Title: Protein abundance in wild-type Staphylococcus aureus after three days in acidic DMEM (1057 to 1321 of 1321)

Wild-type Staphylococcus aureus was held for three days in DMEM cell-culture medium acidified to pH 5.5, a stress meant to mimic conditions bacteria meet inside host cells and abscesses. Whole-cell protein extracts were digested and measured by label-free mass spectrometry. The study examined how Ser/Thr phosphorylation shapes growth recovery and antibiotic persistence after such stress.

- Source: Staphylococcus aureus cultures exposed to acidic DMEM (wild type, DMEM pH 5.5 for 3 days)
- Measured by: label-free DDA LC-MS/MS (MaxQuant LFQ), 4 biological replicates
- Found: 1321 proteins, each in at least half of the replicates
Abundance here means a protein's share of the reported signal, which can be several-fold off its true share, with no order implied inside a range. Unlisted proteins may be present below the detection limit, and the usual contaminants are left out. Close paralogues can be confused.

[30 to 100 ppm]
Ribulokinase (araB); Carbamate kinase 1 (arcC1); Response regulator ArlR (arlR); Ferric uptake regulation protein (fur); Methionine import ATP-binding protein MetN 2 (metN2); Large-conductance mechanosensitive channel (mscL); NADPH-dependent 7-cyano-7-deazaguanine reductase (queF); Epoxyqueuosine reductase QueH (queH); Regulatory protein RecX (recX); 6,7-dimethyl-8-ribityllumazine synthase (ribH); Large ribosomal subunit protein bL36 (rpmJ); Holliday junction branch migration complex subunit RuvB (ruvB); Histidine protein kinase SaeS (saeS); Oleate hydratase (SAOUHSC_00061); Non-specific protein-tyrosine kinase (SAOUHSC_00115); Acetoacetyl-CoA thiolase (SAOUHSC_00195); IU_nuc_hydro domain-containing protein (SAOUHSC_00211); Putative hemin transport system permease protein HrtB (SAOUHSC_00285); MurR/RpiR family transcriptional regulator (SAOUHSC_00297); Lipoprotein (SAOUHSC_00426); PSP1 C-terminal domain-containing protein (SAOUHSC_00455); Putative 4-diphosphocytidyl-2-C-methyl-D-erythritol kinase (SAOUHSC_00466); RidA family protein (SAOUHSC_00468); Lactose phosphotransferase system repressor (SAOUHSC_00706); ABC transporter domain protein (SAOUHSC_00731); Serine protease HtrA-like (SAOUHSC_00958); N-acetyltransferase domain-containing protein (SAOUHSC_00979).
Isochorismate synthase (SAOUHSC_00982); Uncharacterized protein SAOUHSC_00997 (SAOUHSC_00997); UPF0358 protein SAOUHSC_01062 (SAOUHSC_01062); Uncharacterized protein (SAOUHSC_01074); Cell division protein ZapA (SAOUHSC_01096); Noncanonical pyrimidine nucleotidase, YjjG family (SAOUHSC_01137); Beta_elim_lyase domain-containing protein (SAOUHSC_01307); 5-bromo-4-chloroindolyl phosphate hydrolase (SAOUHSC_01407); Nfu_N domain-containing protein (SAOUHSC_01438); CBS domain protein (SAOUHSC_01665); AA_permease domain-containing protein (SAOUHSC_01787); DNA-(apurinic or apyrimidinic site) lyase MutM (SAOUHSC_01796); Aminotran_5 domain-containing protein (SAOUHSC_01825); NAD(P)/FAD-dependent oxidoreductase (SAOUHSC_01872); DNA-binding response regulator, putative (SAOUHSC_01980); Putative multidrug export ATP-binding/permease protein SAOUHSC_02003 (SAOUHSC_02003); Metal-dependent hydrolase (SAOUHSC_02006); Phi PV83 orf 20-like protein (SAOUHSC_02069); Uncharacterized protein (SAOUHSC_02149); t(6)A37 threonylcarbamoyladenosine biosynthesis protein TsaE (SAOUHSC_02280); RNA polymerase sigma factor (SAOUHSC_02298); PTS system mannitol-specific EIICB component (SAOUHSC_02400); Aldo_ket_red domain-containing protein (SAOUHSC_02460); AA_permease domain-containing protein (SAOUHSC_02590); Uncharacterized HTH-type transcriptional regulator SAOUHSC_02645 (SAOUHSC_02645); CDP-glycerol glycerophosphotransferase family protein (SAOUHSC_02649); Glycerate kinase, putative (SAOUHSC_02723).
2-dehydropantoate 2-reductase (SAOUHSC_02739); DUF1307 domain-containing protein (SAOUHSC_02759); Nuclease SbcCD subunit D (sbcD); N-acetylmuramoyl-L-alanine amidase sle1 (sle1); Sortase A (srtA); Exodeoxyribonuclease 7 small subunit (xseB).

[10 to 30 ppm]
HTH-type transcriptional regulator ArcR (arcR); 3-dehydroquinate dehydratase (aroD); Shikimate dehydrogenase (NADP(+)) (aroE); Metal-staphylopine-binding protein CntA (cntA); NAD-dependent protein deacetylase (cobB); 4,4'-diapophytoene synthase (crtM); 4,4'-diapophytoene desaturase (4,4'-diaponeurosporene-forming) (crtN); 4,4'-diaponeurosporenoate glycosyltransferase (crtQ); Conserved virulence factor C (cvfC); 4-hydroxy-tetrahydrodipicolinate reductase (dapB); Replicative helicase loading/DNA remodeling protein DnaB (dnaB).
Energy-coupling factor transporter ATP-binding protein EcfA2 (ecfA2); Extracellular matrix protein-binding protein emp (emp); Transcription factor FapR (fapR); Fibronectin-binding protein A (fnbA); GTPase HflX (hflX); Transcriptional regulatory protein HptR (hptR); ATP-dependent protease subunit HslV (hslV); Potassium-transporting ATPase potassium-binding subunit (kdpA); Potassium-transporting ATPase KdpC subunit (kdpC); Lactose phosphotransferase system repressor (lacR); Phosphatidylglycerol--prolipoprotein diacylglyceryl transferase (lgt).
Antiholin-like protein LrgB (lrgB); Transcriptional regulatory protein LytR (lytR); Adapter protein MecA (mecA); Putative 2-succinyl-6-hydroxy-2,4-cyclohexadiene-1-carboxylate synthase (menH); Na(+)/H(+) antiporter subunit F1 (mnhF1); Na(+)/H(+) antiporter subunit G1 (mnhG1); Cyclic pyranopterin monophosphate synthase (moaC); N-acetylmuramic acid 6-phosphate etherase (murQ); ADP-dependent (S)-NAD(P)H-hydrate dehydratase (nnrD); Oxygen regulatory protein NreC (nreC); Ribosomal protein L11 methyltransferase (prmA).
Pseudouridine-5-phosphate glycosidase (psuG); ATP-dependent RecD-like DNA helicase (recD2); DNA replication and repair protein RecF (recF); Response regulator SaeR (saeR); YycI domain-containing protein (SAOUHSC_00023); Transcriptional regulator, GntR family, putative (SAOUHSC_00096); UDP-N-acetylglucosamine 2-epimerase (SAOUHSC_00120); ACPS domain-containing protein (SAOUHSC_00145); PTS system MurNAc-GlcNAc-specific EIIBC component (SAOUHSC_00158); Type I restriction enzyme R Protein (SAOUHSC_00162); Isoprenylcysteine carboxyl methyltransferase family protein (SAOUHSC_00182).
Membrane protein, putative (SAOUHSC_00183); Acyl-CoA synthetase (SAOUHSC_00198); 6-phospho-beta-glucosidase, putative (SAOUHSC_00236); ABC transporter, ATP-binding protein, putative (SAOUHSC_00287); ABC transporter, ATP-binding protein, putative (SAOUHSC_00333); Chromosome partioning protein, ParB family, putative (SAOUHSC_00342); Alpha amylase family protein, putative (SAOUHSC_00438); N-acetyltransferase domain-containing protein (SAOUHSC_00441); Septum formation initiator family protein (SAOUHSC_00482); 7,8-dihydroneopterin aldolase (SAOUHSC_00490); NYN domain-containing protein (SAOUHSC_00514).
DUF1806 family protein (SAOUHSC_00551); Acetyl-CoA acetyltransferase, putative (SAOUHSC_00558); YwdI family protein (SAOUHSC_00565); Na_H_Exchanger domain-containing protein (SAOUHSC_00633); Transport permease protein (SAOUHSC_00642); Amino acid ABC transporter ATP-binding/permease protein (SAOUHSC_00693); Aldo_ket_red domain-containing protein (SAOUHSC_00696); Deoxyribodipyrimidine photolyase, putative (SAOUHSC_00699); Chorismate binding enzyme, putative (SAOUHSC_00724); Amino acid ABC transporter, permease protein, putative (SAOUHSC_00732); Putative 5(3)-deoxyribonucleotidase (SAOUHSC_00734).
EMYY motif lipoprotein (SAOUHSC_00754); ThrE domain-containing protein (SAOUHSC_00759); Tetratricopeptide repeat protein (SAOUHSC_00784); DUF1027 domain-containing protein (SAOUHSC_00862); Protein DltB (SAOUHSC_00870); NifU domain-containing protein (SAOUHSC_00873); Fe-S_biosyn domain-containing protein (SAOUHSC_00877); 4HBT domain-containing protein (SAOUHSC_00881); GP-PDE domain-containing protein (SAOUHSC_00897); YbhB/YbcL family Raf kinase inhibitor-like protein (SAOUHSC_00917); CYTH domain-containing protein (SAOUHSC_00940).
Esterase family protein (SAOUHSC_00950); 5_nucleotid_C domain-containing protein (SAOUHSC_00960); Putative acetyltransferase SAOUHSC_00995 (SAOUHSC_00995); Cytochrome d ubiquinol oxidase, subunit I, putative (SAOUHSC_01031); UPF0223 protein SAOUHSC_01044 (SAOUHSC_01044); Spermidine/putrescine ABC transporter, permease protein, putative (SAOUHSC_01047); DUF177 domain-containing protein (SAOUHSC_01077); Uracil transporter (SAOUHSC_01165); Thiamine diphosphokinase (SAOUHSC_01190); DUF3388 domain-containing protein (SAOUHSC_01258); HTH cro/C1-type domain-containing protein (SAOUHSC_01259).
Uncharacterized protein (SAOUHSC_01318); SWIM-type domain-containing protein (SAOUHSC_01376); VWFA domain-containing protein (SAOUHSC_01412); Uncharacterized protein (SAOUHSC_01414); YpoC-like domain-containing protein (SAOUHSC_01468); CCA tRNA nucleotidyltransferase (SAOUHSC_01474); Hypothetical phage protein (SAOUHSC_01579); Rhomboid family protein (SAOUHSC_01649); 5-formyltetrahydrofolate cyclo-ligase (SAOUHSC_01650); tRNA (Adenine-N(1))-methyltransferase (SAOUHSC_01661); DNA_pol3_delta domain-containing protein (SAOUHSC_01690).
YqeG family HAD IIIA-type phosphatase (SAOUHSC_01701); tRNA 5-hydroxyuridine methyltransferase (SAOUHSC_01718); DNA-3-methyladenine glycosylase I (SAOUHSC_01768); Uncharacterized protein (SAOUHSC_01781); AA_permease domain-containing protein (SAOUHSC_01803); HAD family hydrolase (SAOUHSC_01835); PTS glucose transporter subunit IIBC (SAOUHSC_01836); Polysaccharide biosynthesis protein, putative (SAOUHSC_01871); Elp3 domain-containing protein (SAOUHSC_01877); Type I restriction-modification enzyme, S subunit, EcoA family, putative (SAOUHSC_01932); Hydroxyacid dehydrogenase (SAOUHSC_01998).
ABC transporter domain-containing protein (SAOUHSC_02009); PhiETA ORF57-like protein (SAOUHSC_02028); Phi ETA orf 56-like protein (SAOUHSC_02029); dUTP diphosphatase (SAOUHSC_02057); Phi PVL orf 39-like protein (SAOUHSC_02074); GATase cobBQ-type domain-containing protein (SAOUHSC_02106); RNA methyltransferase, TrmA family, putative (SAOUHSC_02113); Staphostatin_A domain-containing protein (SAOUHSC_02129); Prephenate dehydratase (SAOUHSC_02135); Phenol-soluble modulin export ABC transporter permease subunit PmtD (SAOUHSC_02151); Conserved hypothetical phage protein (SAOUHSC_02226).
Conserved hypothetical phage protein (SAOUHSC_02227); Accessory gene regulator protein C (SAOUHSC_02264); HD domain-containing protein (SAOUHSC_02324); Mannose-6-phosphate isomerase (SAOUHSC_02385); HTH arsR-type domain-containing protein (SAOUHSC_02388); Membrane protein, putative (SAOUHSC_02426); NCS2 family permease (SAOUHSC_02516); Molybdenum cofactor biosynthesis protein B (SAOUHSC_02544); Sodium/glutamate symporter (SAOUHSC_02622); Transcriptional regulator, putative (SAOUHSC_02664); Cation:dicarboxylase symporter family transporter (SAOUHSC_02667).
Thioredoxin-like_fold domain-containing protein (SAOUHSC_02694); Amino acid ABC transproter, permease protein, putative (SAOUHSC_02698); Amino acid transporter, putative (SAOUHSC_02742); Diacetyl reductase [(S)-acetoin forming] (SAOUHSC_02772); Gluconate permease, putative (SAOUHSC_02806); Integral membrane protein (SAOUHSC_02814); Acyl-CoA thioesterase (SAOUHSC_02846); HTH tetR-type domain-containing protein (SAOUHSC_02867); Amidohydro-rel domain-containing protein (SAOUHSC_02899); HTH-type transcriptional regulator (SAOUHSC_02935); DNA-binding response regulator, putative (SAOUHSC_02956).
DoxX family protein (SAOUHSC_02994); Na(+)/dicarboxylate symporter (SAOUHSC_03030); N-((2S)-2-amino-2-carboxyethyl)-L-glutamate dehydrogenase (sbnB); Segregation and condensation protein A (scpA); Global transcriptional regulator Spx (spx); Staphylococcal secretory antigen SsaA (ssaA); Staphopain A (sspP); Ribulose-5-phosphate reductase 2 (tarJ'); Membrane-associated protein TcaA (tcaA); tRNA(Ile)-lysidine synthase (tilS); tRNA uridine(34) hydroxylase (trhO).
tRNA (guanine-N(7)-)-methyltransferase (trmB); tRNA pseudouridine synthase A (truA); Uracil-DNA glycosylase (ung).

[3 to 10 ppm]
Signal transduction histidine-protein kinase ArlS (arlS); D-aminoacyl-tRNA deacylase (dtd); Energy-coupling factor transporter ATP-binding protein EcfA1 (ecfA1); Protein flp (flp); UDP-N-acetylglucosamine--peptide N-acetylglucosaminyltransferase stabilizing protein GtfB (gtfB); Heme response regulator HssR (hssR); Ketol-acid reductoisomerase (NADP(+)) (ilvC); MFS domain-containing protein (SAOUHSC_00058); PTS system, glucose-specific IIBC component, putative (SAOUHSC_00209); Abhydrolase_3 domain-containing protein (SAOUHSC_00301); NDxxF motif lipoprotein (SAOUHSC_00362); MutT/nudix family protein, putative (SAOUHSC_00429); DNA polymerase III subunit delta (SAOUHSC_00454).
ABC transporter ATP-binding protein/permease (SAOUHSC_00692); CNNM transmembrane domain-containing protein (SAOUHSC_00854); Probable nitronate monooxygenase (SAOUHSC_00855); D-isomer specific 2-hydroxyacid dehydrogenase, NAD binding domain protein (SAOUHSC_00866); Na+/H+ antiporter family protein (SAOUHSC_00880); 30S ribosomal protein S1 (SAOUHSC_00892); Staphylococcal complement inhibitor (SAOUHSC_01115); CAP domain-containing protein (SAOUHSC_01332); UPF0291 protein SAOUHSC_01336 (SAOUHSC_01336); Heptaprenyl pyrophosphate synthase subunit A (SAOUHSC_01488); Sensor protein kinase WalK (SAOUHSC_01799); Single-strand DNA-binding protein, putative (SAOUHSC_02071); ABC transporter, ATP-binding protein, putative (SAOUHSC_02154).
Phi PVL orf 13-like protein (SAOUHSC_02185); Phi PVL/orf 52-like protein (SAOUHSC_02207); Phage DnaC-like protein (SAOUHSC_02216); Uncharacterized leukocidin-like protein 1 (SAOUHSC_02241); Copper-sensing transcriptional repressor CsoR (SAOUHSC_02322); DUF1542 domain-containing protein (SAOUHSC_02404); Alpha/beta hydrolase (SAOUHSC_02448); DUF4870 domain-containing protein (SAOUHSC_02575); CAAX prenyl protease 2/Lysostaphin resistance protein A-like domain-containing protein (SAOUHSC_02587); ABC-2 type transporter transmembrane domain-containing protein (SAOUHSC_02618); Putative 3-methyladenine DNA glycosylase (SAOUHSC_02621); Activator of Hsp90 ATPase homologue 1/2-like C-terminal domain-containing protein (SAOUHSC_02689); VOC domain-containing protein (SAOUHSC_02825).
HTH marR-type domain-containing protein (SAOUHSC_02826); SDR family NAD(P)-dependent oxidoreductase (SAOUHSC_02898); Alpha-acetolactate decarboxylase (SAOUHSC_02921); tRNA (guanine-N(1)-)-methyltransferase (trmD); Prephenate dehydrogenase (tyrA); Processive diacylglycerol beta-glucosyltransferase (ugtP); Tyrosine recombinase XerD (xerD).

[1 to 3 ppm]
Major facilitator superfamily protein superfamily (SAOUHSC_00681); Methyltransf_25 domain-containing protein (SAOUHSC_01694).